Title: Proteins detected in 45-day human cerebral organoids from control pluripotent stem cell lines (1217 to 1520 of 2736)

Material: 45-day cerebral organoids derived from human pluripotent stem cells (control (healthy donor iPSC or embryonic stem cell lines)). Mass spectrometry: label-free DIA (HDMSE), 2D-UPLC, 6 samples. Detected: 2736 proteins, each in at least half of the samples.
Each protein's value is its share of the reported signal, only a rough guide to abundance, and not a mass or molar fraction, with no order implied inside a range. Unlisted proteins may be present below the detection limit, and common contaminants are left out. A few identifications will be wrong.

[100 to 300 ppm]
* ACTBL2 – Beta-actin-like protein 2 [Q562R1]
* ACTR2 – Actin-related protein 2 [P61160]
* AK4 – Adenylate kinase 4, mitochondrial [P27144]
* ALDH4A1 – Delta-1-pyrroline-5-carboxylate dehydrogenase, mitochondrial [P30038]
* AMPD3 – AMP deaminase 3 [Q01432]
* ANXA11 – Annexin A11 [P50995]
* ANXA3 – Annexin A3 [P12429]
* APOO – MICOS complex subunit MIC26 [Q9BUR5]
* ARHGAP1 – Rho GTPase-activating protein 1 [Q07960]
* ARPC4-TTLL3 – Protein ARPC4-TTLL3 [A0A0A6YYG9]
* BSG – Basigin [P35613]
* BTF3 – Transcription factor BTF3 [P20290]
* CALD1 – Caldesmon [Q05682]
* CAP2 – Adenylyl cyclase-associated protein 2 [P40123]
* CAST – Calpastatin [P20810]
* CCAR1 – Cell division cycle and apoptosis regulator protein 1 [Q8IX12]
* CCDC88C – Protein Daple [Q9P219]
* CDC42BPA – Serine/threonine-protein kinase MRCK alpha [Q5VT25]
* CDC42EP4 – Cdc42 effector protein 4 [Q9H3Q1]
* CENPE – Centromere-associated protein E [Q02224]
* CLASP1 – CLIP-associating protein 1 [Q7Z460]
* CLTCL1 – Clathrin heavy chain 2 [P53675]
* CNP – 2',3'-cyclic-nucleotide 3'-phosphodiesterase [P09543]
* CPT2 – Carnitine O-palmitoyltransferase 2, mitochondrial [P23786]
* CRABP2 – Cellular retinoic acid-binding protein 2 [P29373]
* DARS1 – Aspartate--tRNA ligase, cytoplasmic [P14868]
* DKFZp686J1372 – Epididymis luminal protein 189 [Q5HYB6]
* DNAH10 – Dynein axonemal heavy chain 10 [Q8IVF4]
* DNAH9 – Dynein axonemal heavy chain 9 [Q9NYC9]
* DNAJB11 – DnaJ homolog subfamily B member 11 [Q9UBS4]
* DNAJC9 – DnaJ homolog subfamily C member 9 [Q8WXX5]
* DNM1L – Dynamin-1-like protein [O00429]
* EIF5A/EIF5AL1 – Eukaryotic translation initiation factor 5A-1 [P63241]
* EPHX2 – Bifunctional epoxide hydrolase 2 [P34913]
* FNTA – Protein farnesyltransferase/geranylgeranyltransferase type-1 subunit alpha [P49354]
* GART – Trifunctional purine biosynthetic protein adenosine-3 [P22102]
* GLOD4 – Glyoxalase domain-containing protein 4 [Q9HC38]
* GLRX3 – Glutaredoxin-3 [O76003]
* GNG12 – Guanine nucleotide-binding protein G(I)/G(S)/G(O) subunit gamma-12 [Q9UBI6]
* GRPEL1 – GrpE protein homolog 1, mitochondrial [Q9HAV7]
* HADH – Hydroxyacyl-coenzyme A dehydrogenase, mitochondrial [Q16836]
* HDGFL3 – Hepatoma-derived growth factor-related protein 3 [Q9Y3E1]
* HK2 – Hexokinase-2 [P52789]
* ITFG1 – T-cell immunomodulatory protein [Q8TB96]
* ITGAX – Integrin alpha-X [P20702]
* ITSN2 – Intersectin-2 [Q9NZM3]
* KATNAL2 – Katanin p60 ATPase-containing subunit A-like 2 [Q8IYT4]
* LARP4B – La-related protein 4B [Q92615]
* LUC7L2 – Putative RNA-binding protein Luc7-like 2 [Q9Y383]
* LUC7L3 – Luc7-like protein 3 [O95232]
* MACROD1 – ADP-ribose glycohydrolase MACROD1 [Q9BQ69]
* MAP1S – Microtubule-associated protein 1S [Q66K74]
* MCM7 – DNA replication licensing factor MCM7 [P33993]
* MYH13 – Myosin-13 [Q9UKX3]
* MYO9A – Unconventional myosin-IXa [B2RTY4]
* NAGA – Alpha-N-acetylgalactosaminidase [P17050]
* NAPB – Beta-soluble NSF attachment protein [Q9H115]
* NARS1 – Asparagine--tRNA ligase, cytoplasmic [O43776]
* NDUFA13 – NADH dehydrogenase [ubiquinone] 1 alpha subcomplex subunit 13 [Q9P0J0]
* NDUFAB1 – Acyl carrier protein, mitochondrial [O14561]
* NPLOC4 – Nuclear protein localization protein 4 homolog [Q8TAT6]
* NPTN – Neuroplastin [Q9Y639]
* OBSL1 – Obscurin-like protein 1 [O75147]
* OCIAD1 – OCIA domain-containing protein 1 [Q9NX40]
* OGA – Protein O-GlcNAcase [O60502]
* PCDHGA3 – Protocadherin gamma-A3 [Q9Y5H0]
* PCDHGA5 – Protocadherin gamma-A5 [Q9Y5G8]
* PLBD2 – Putative phospholipase B-like 2 [Q8NHP8]
* PMPCA – Mitochondrial-processing peptidase subunit alpha [Q10713]
* POLB – DNA polymerase beta [P06746]
* PPP5C – Serine/threonine-protein phosphatase 5 [P53041]
* PRPSAP1 – Phosphoribosyl pyrophosphate synthase-associated protein 1 [Q14558]
* PRR14L – Protein PRR14L [Q5THK1]
* PTGES2 – Prostaglandin E synthase 2 [Q9H7Z7]
* QDPR – Dihydropteridine reductase [P09417]
* RAB21 – Ras-related protein Rab-21 [Q9UL25]
* RABL3 – Rab-like protein 3 [Q5HYI8]
* RBM10 – RNA-binding protein 10 [P98175]
* RBM4 – RNA-binding protein 4 [Q9BWF3]
* RBMXL1 – RNA binding motif protein, X-linked-like-1 [Q96E39]
* RNF2 – E3 ubiquitin-protein ligase RING2 [Q99496]
* RPL18A – Large ribosomal subunit protein eL20 [Q02543]
* RPL7A – Large ribosomal subunit protein eL8 [P62424]
* SCP2 – Sterol carrier protein 2 [P22307]
* SEPTIN5 – Septin-5 [Q99719]
* SERHL2 – Serine hydrolase-like protein 2 [Q9H4I8]
* SERPINA2 – Alpha-1-antitrypsin-related protein [P20848]
* SF3B1 – Splicing factor 3B subunit 1 [O75533]
* SF3B6 – Splicing factor 3B subunit 6 [Q9Y3B4]
* SLAIN2 – SLAIN motif-containing protein 2 [Q9P270]
* SLC25A1 – Tricarboxylate transport protein, mitochondrial [P53007]
* SPTB – Spectrin beta chain, erythrocytic [P11277]
* SSR4 – Translocon-associated protein subunit delta [P51571]
* TAGLN3 – Transgelin-3 [Q9UI15]
* TUBA3E – Tubulin alpha-3E chain [Q6PEY2]
* TUBB8 – Tubulin beta-8 chain [Q3ZCM7]
* U2AF1 – Splicing factor U2AF 35 kDa subunit [Q01081]
* U2SURP – U2 snRNP-associated SURP motif-containing protein [O15042]
* UFL1 – E3 UFM1-protein ligase 1 [O94874]
* VPS33A – Vacuolar protein sorting-associated protein 33A [Q96AX1]
* ZNF207 – BUB3-interacting and GLEBS motif-containing protein ZNF207 [O43670]

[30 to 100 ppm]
* ABCA7 – Phospholipid-transporting ATPase ABCA7 [Q8IZY2]
* ACACA – Acetyl-CoA carboxylase 1 [Q13085]
* ACLY – ATP-citrate synthase [P53396]
* ACP2 – Lysosomal acid phosphatase [P11117]
* ACTA1 – Actin, alpha skeletal muscle [P68133]
* AGFG1 – Arf-GAP domain and FG repeat-containing protein 1 [P52594]
* AHCYL1 – S-adenosylhomocysteine hydrolase-like protein 1 [O43865]
* AHCYL2 – Adenosylhomocysteinase 3 [Q96HN2]
* AIMP2 – Aminoacyl tRNA synthase complex-interacting multifunctional protein 2 [Q13155]
* ALDH7A1 – Alpha-aminoadipic semialdehyde dehydrogenase [P49419]
* AMH – Muellerian-inhibiting factor [P03971]
* ANKRD35 – Ankyrin repeat domain-containing protein 35 [Q8N283]
* ANKS1B – Ankyrin repeat and sterile alpha motif domain-containing protein 1B [Q7Z6G8]
* AP2S1 – AP-2 complex subunit sigma [P53680]
* ARHGEF5 – Rho guanine nucleotide exchange factor 5 [Q12774]
* ARRB2 – Beta-arrestin-2 [P32121]
* ATG3 – Ubiquitin-like-conjugating enzyme ATG3 [Q9NT62]
* ATM – Serine-protein kinase ATM [Q13315]
* ATP5MF – ATP synthase F(0) complex subunit f, mitochondrial [P56134]
* BAG5 – BAG family molecular chaperone regulator 5 [Q9UL15]
* BAX – Apoptosis regulator BAX [Q07812]
* BCL11B – B-cell lymphoma/leukemia 11B [Q9C0K0]
* BICRA – BRD4-interacting chromatin-remodeling complex-associated protein [Q9NZM4]
* BLTP3B – Bridge-like lipid transfer protein family member 3B [A0JNW5]
* BRD3 – Bromodomain-containing protein 3 [Q15059]
* CAB39 – Calcium-binding protein 39 [Q9Y376]
* CACNA2D2 – Voltage-dependent calcium channel subunit alpha-2/delta-2 [Q9NY47]
* CAPN2 – Calpain-2 catalytic subunit [P17655]
* CAPN8 – Calpain-8 [A6NHC0]
* CARS1 – Cysteine--tRNA ligase, cytoplasmic [P49589]
* CCS – Copper chaperone for superoxide dismutase [O14618]
* CD47 – Leukocyte surface antigen CD47 [Q08722]
* CEP112 – Centrosomal protein of 112 kDa [Q8N8E3]
* CFDP1 – Craniofacial development protein 1 [Q9UEE9]
* CHD9 – Chromodomain-helicase-DNA-binding protein 9 [Q3L8U1]
* CMAS – N-acylneuraminate cytidylyltransferase [Q8NFW8]
* CNTN2 – Contactin-2 [Q02246]
* CPE – Carboxypeptidase E [P16870]
* CPNE9 – Copine-9 [Q8IYJ1]
* CPSF7 – Cleavage and polyadenylation specificity factor subunit 7 [Q8N684]
* CTNNA2 – Catenin alpha-2 [P26232]
* CTTNBP2 – Cortactin-binding protein 2 [Q8WZ74]
* CUL3 – Cullin-3 [Q13618]
* DCAF7 – DDB1- and CUL4-associated factor 7 [P61962]
* DCXR – L-xylulose reductase [Q7Z4W1]
* DNAH7 – Dynein axonemal heavy chain 7 [Q8WXX0]
* DNHD1 – Dynein heavy chain domain-containing protein 1 [Q96M86]
* DNM2 – Dynamin-2 [P50570]
* DOCK10 – Dedicator of cytokinesis protein 10 [Q96BY6]
* DOCK7 – Dedicator of cytokinesis protein 7 [Q96N67]
* EFNB1 – Ephrin-B1 [P98172]
* EFTUD2 – 116 kDa U5 small nuclear ribonucleoprotein component [Q15029]
* EIF3C/EIF3CL – Eukaryotic translation initiation factor 3 subunit C [Q99613]
* EIF3J – Eukaryotic translation initiation factor 3 subunit J [O75822]
* EIF3M – Eukaryotic translation initiation factor 3 subunit M [Q7L2H7]
* EIF6 – Eukaryotic translation initiation factor 6 [P56537]
* EMC2 – ER membrane protein complex subunit 2 [Q15006]
* ENO3 – Beta-enolase [P13929]
* EPN1 – Epsin-1 [Q9Y6I3]
* EPS15L1 – Epidermal growth factor receptor substrate 15-like 1 [Q9UBC2]
* EXD2 – Exonuclease 3'-5' domain-containing protein 2 [Q9NVH0]
* FAH – Fumarylacetoacetase [P16930]
* FAHD2A/FAHD2B – Oxaloacetate tautomerase FAHD2A, mitochondrial [Q96GK7]
* FAT4 – Protocadherin Fat 4 [Q6V0I7]
* FBXO2 – F-box only protein 2 [Q9UK22]
* FLOT1 – Flotillin-1 [O75955]
* FSD1 – Fibronectin type III and SPRY domain-containing protein 1 [Q9BTV5]
* FSD1L – FSD1-like protein [Q9BXM9]
* FTH1 – Ferritin heavy chain [P02794]
* FTL – Ferritin light chain [P02792]
* FXR1 – RNA-binding protein FXR1 [P51114]
* G6PD – Glucose-6-phosphate 1-dehydrogenase [P11413]
* GALK1 – Galactokinase [P51570]
* GIGYF2 – GRB10-interacting GYF protein 2 [Q6Y7W6]
* GNPTAB – N-acetylglucosamine-1-phosphotransferase subunits alpha/beta [Q3T906]
* GOLGA4 – Golgin subfamily A member 4 [Q13439]
* GPD2 – Glycerol-3-phosphate dehydrogenase, mitochondrial [P43304]
* GSTA4 – Glutathione S-transferase A4 [O15217]
* HAGH – Hydroxyacylglutathione hydrolase, mitochondrial [Q16775]
* HMCN2 – Hemicentin-2 [Q8NDA2]
* HMGB2 – High mobility group protein B2 [P26583]
* HPF1 – Histone PARylation factor 1 [Q9NWY4]
* HSDL2 – Hydroxysteroid dehydrogenase-like protein 2 [Q6YN16]
* IARS1 – Isoleucine--tRNA ligase, cytoplasmic [P41252]
* ILK – Scaffold protein ILK [Q13418]
* ITGB1 – Integrin beta-1 [P05556]
* KATNAL1 – Katanin p60 ATPase-containing subunit A-like 1 [Q9BW62]
* KIF27 – Kinesin-like protein KIF27 [Q86VH2]
* KMT2D – Histone-lysine N-methyltransferase 2D [O14686]
* KPNA4 – Importin subunit alpha-3 [O00629]
* KRAS – GTPase KRas [P01116]
* L1CAM – Neural cell adhesion molecule L1 [P32004]
* LAMA5 – Laminin subunit alpha-5 [O15230]
* LLGL2 – LLGL scribble cell polarity complex component 2 [Q6P1M3]
* LRRC1 – Leucine-rich repeat-containing protein 1 [Q9BTT6]
* LZTFL1 – Leucine zipper transcription factor-like protein 1 [Q9NQ48]
* MAP2K6 – Dual specificity mitogen-activated protein kinase kinase 6 [P52564]
* MAPK9/MAPK13/MAPK11 – Mitogen-activated protein kinase 9 [P45984]
* MARS1 – Methionine--tRNA ligase, cytoplasmic [P56192]
* METAP1 – Methionine aminopeptidase 1 [P53582]
* MGRN1 – E3 ubiquitin-protein ligase MGRN1 [O60291]
* MRPL23 – Large ribosomal subunit protein uL23m [Q16540]
* MTA2 – Metastasis-associated protein MTA2 [O94776]
* MYH15 – Myosin-15 [Q9Y2K3]
* MYL6 – Myosin light polypeptide 6 [P60660]
* NAXE – NAD(P)H-hydrate epimerase [Q8NCW5]
* NEB – Nebulin [H0Y786]
* NEDD4L – E3 ubiquitin-protein ligase NEDD4-like [Q96PU5]
* NEFH – Neurofilament heavy polypeptide [P12036]
* NHERF1 – Na(+)/H(+) exchange regulatory cofactor NHE-RF1 [O14745]
* NIPSNAP2 – Protein NipSnap homolog 2 [O75323]
* NIT1 – Deaminated glutathione amidase [Q86X76]
* NOLC1 – Nucleolar and coiled-body phosphoprotein 1 [Q14978]
* NOP58 – Nucleolar protein 58 [Q9Y2X3]
* ODF2 – Outer dense fiber protein 2 [Q5BJF6]
* OTUD7B – OTU domain-containing protein 7B [Q6GQQ9]
* PAFAH1B1 – Platelet-activating factor acetylhydrolase IB subunit beta [P43034]
* PCCB – Propionyl-CoA carboxylase beta chain, mitochondrial [P05166]
* PCNP – PEST proteolytic signal-containing nuclear protein [Q8WW12]
* PDLIM5 – PDZ and LIM domain protein 5 [Q96HC4]
* PDXK – Pyridoxal kinase [O00764]
* PEA15 – Astrocytic phosphoprotein PEA-15 [Q15121]
* PER3 – Period circadian protein homolog 3 [P56645]
* PFKP – ATP-dependent 6-phosphofructokinase, platelet type [Q01813]
* PGAM5 – Serine/threonine-protein phosphatase PGAM5, mitochondrial [Q96HS1]
* PGRMC2 – Membrane-associated progesterone receptor component 2 [O15173]
* PIK3C3 – Phosphatidylinositol 3-kinase catalytic subunit type 3 [Q8NEB9]
* PITHD1 – PITH domain-containing protein 1 [Q9GZP4]
* PITPNA – Phosphatidylinositol transfer protein alpha isoform [Q00169]
* PKLR – Pyruvate kinase PKLR [P30613]
* PMVK – Phosphomevalonate kinase [Q15126]
* POLI – DNA polymerase iota [Q9UNA4]
* PPFIA1 – Liprin-alpha-1 [Q13136]
* PPIAL4D/PPIAL4E/PPIAL4C/… – Peptidyl-prolyl cis-trans isomerase A-like 4D [F5H284]
* PPIG – Peptidyl-prolyl cis-trans isomerase G [Q13427]
* PPM1G – Protein phosphatase 1G [O15355]
* PPME1 – Protein phosphatase methylesterase 1 [Q9Y570]
* PPP1CA – Serine/threonine-protein phosphatase PP1-alpha catalytic subunit [P62136]
* PPP1R12A – Protein phosphatase 1 regulatory subunit 12A [O14974]
* PPP1R7 – Protein phosphatase 1 regulatory subunit 7 [Q15435]
* PPP3CB – Serine/threonine-protein phosphatase 2B catalytic subunit beta isoform [P16298]
* PRCP – Lysosomal Pro-X carboxypeptidase [P42785]
* PRPF38A – Pre-mRNA-splicing factor 38A [Q8NAV1]
* PRPF6 – Pre-mRNA-processing factor 6 [O94906]
* PRRC1 – Protein PRRC1 [Q96M27]
* PSMB2 – Proteasome subunit beta type-2 [P49721]
* PSMD5 – 26S proteasome non-ATPase regulatory subunit 5 [Q16401]
* PSME3 – Proteasome activator complex subunit 3 [P61289]
* PTPN12 – Tyrosine-protein phosphatase non-receptor type 12 [Q05209]
* PTPRD – Receptor-type tyrosine-protein phosphatase delta [P23468]
* PYCR2 – Pyrroline-5-carboxylate reductase 2 [Q96C36]
* PYGB – Glycogen phosphorylase, brain form [P11216]
* RAB6A – Ras-related protein Rab-6A [P20340]
* RAC2 – Ras-related C3 botulinum toxin substrate 2 [P15153]
* RAD21 – Double-strand-break repair protein rad21 homolog [O60216]
* RANBP1 – Ran-specific GTPase-activating protein [P43487]
* RARS1 – Arginine--tRNA ligase, cytoplasmic [P54136]
* RAVER1 – Ribonucleoprotein PTB-binding 1 [A0A087WZ13]
* RBM5 – RNA-binding protein 5 [P52756]
* RCOR2 – REST corepressor 2 [Q8IZ40]
* RHOB – Rho-related GTP-binding protein RhoB [P62745]
* RIDA – 2-iminobutanoate/2-iminopropanoate deaminase [P52758]
* RMDN1 – Regulator of microtubule dynamics protein 1 [Q96DB5]
* RTF2 – Replication termination factor 2 [Q9BY42]
* RTN3 – Reticulon-3 [O95197]
* RUFY1 – RUN and FYVE domain-containing protein 1 [Q96T51]
* SACS – Sacsin [Q9NZJ4]
* SAR1A – Small COPII coat GTPase SAR1A [Q9NR31]
* SCARB2 – Lysosome membrane protein 2 [Q14108]
* SELENBP1 – Methanethiol oxidase [Q13228]
* SEPTIN14 – Septin-14 [Q6ZU15]
* SLC25A13 – Electrogenic aspartate/glutamate antiporter SLC25A13, mitochondrial [Q9UJS0]
* SLTM – SAFB-like transcription modulator [Q9NWH9]
* SMARCA2 – SWI/SNF-related matrix-associated actin-dependent regulator of chromatin subfamily A member 2 [P51531]
* SPINK5 – Serine protease inhibitor Kazal-type 5 [Q9NQ38]
* SRP54 – Signal recognition particle subunit SRP54 [P61011]
* SSU72 – RNA polymerase II subunit A C-terminal domain phosphatase SSU72 [Q9NP77]
* STX10 – Syntaxin-10 [O60499]
* STX1B/STX2 – Syntaxin-1B [P61266]
* SUCLA2 – Succinate--CoA ligase [ADP-forming] subunit beta, mitochondrial [Q9P2R7]
* SUGP2 – SURP and G-patch domain-containing protein 2 [Q8IX01]
* TBC1D2B – TBC1 domain family member 2B [Q9UPU7]
* TCEA1/TCEA2 – Transcription elongation factor A protein 1 [P23193]
* THOP1 – Thimet oligopeptidase [P52888]
* THY1 – Thy-1 membrane glycoprotein [P04216]
* TNPO2 – Transportin-2 [O14787]
* TRIM2 – Tripartite motif-containing protein 2 [Q9C040]
* TSG101 – Tumor susceptibility gene 101 protein [Q99816]
* TSNAX – Translin-associated protein X [Q99598]
* TTBK2 – Tau-tubulin kinase [Q8IWY7]
* TUBG2 – Tubulin gamma-2 chain [Q9NRH3]
* TXNDC12 – Thioredoxin domain-containing protein 12 [O95881]
* UBTF – Nucleolar transcription factor 1 [P17480]
* UFM1 – Ubiquitin-fold modifier 1 [P61960]
* UTRN – Utrophin [P46939]
* VAPB – Vesicle-associated membrane protein-associated protein B/C [O95292]
* VDAC3 – Non-selective voltage-gated ion channel VDAC3 [Q9Y277]
* VPS37B – Vacuolar protein sorting-associated protein 37B [Q9H9H4]
* VRK1 – Serine/threonine-protein kinase VRK1 [Q99986]
* ZCCHC3 – Zinc finger CCHC domain-containing protein 3 [Q9NUD5]
* ZNF326 – DBIRD complex subunit ZNF326 [Q5BKZ1]
* ZNF512 – Zinc finger protein 512 [Q96ME7]
* ZNF658 – Zinc finger protein 658 [Q5TYW1]